Negative-mode targeted metabolites in human EDTA plasma before aspirin intake

Venous blood from healthy adult volunteers was drawn into EDTA tubes and spun straight away, so the plasma was never allowed to clot. These baseline samples were taken before a week of daily acetylsalicylic acid (aspirin). The kit's negative-ion panel covers lactate, free fatty acids, bile acids, sulfated steroids and gut microbial sulfates.

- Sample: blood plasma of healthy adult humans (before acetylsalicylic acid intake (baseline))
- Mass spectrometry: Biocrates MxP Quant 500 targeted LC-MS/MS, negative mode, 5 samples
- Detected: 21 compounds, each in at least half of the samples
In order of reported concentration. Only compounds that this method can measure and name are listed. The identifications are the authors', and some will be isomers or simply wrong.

| Rank | Compound |
| --- | --- |
| 1 | Lactic acid |
| 2 | FA 18:1 |
| 3 | Cystine |
| 4 | FA 18:2 |
| 5 | p-Cresol sulfate |
| 6 | Aconitic acid |
| 7 | DHEA sulfate |
| 8 | Arachidonic acid |
| 9 | Indoxyl sulfate |
| 10 | DHA |
| 11 | FA 20:1 |
| 12 | FA 20:2 |
| 13 | Glycochenodeoxycholic acid |
| 14 | FA 20:3 |
| 15 | Glycocholic acid |
| 16 | Glycolithocholic acid sulfate |
| 17 | Taurochenodeoxycholic acid |
| 18 | Glycoursodeoxycholic acid |
| 19 | Taurocholic acid |
| 20 | Cholic acid |
| 21 | Taurodeoxycholic acid |

Lactate is by far the largest share of this panel, followed by free oleic acid, cystine and linoleic acid. Conjugated bile acids occur only in trace amounts. The microbially derived uremic solutes p-cresol sulfate and indoxyl sulfate are readily measured.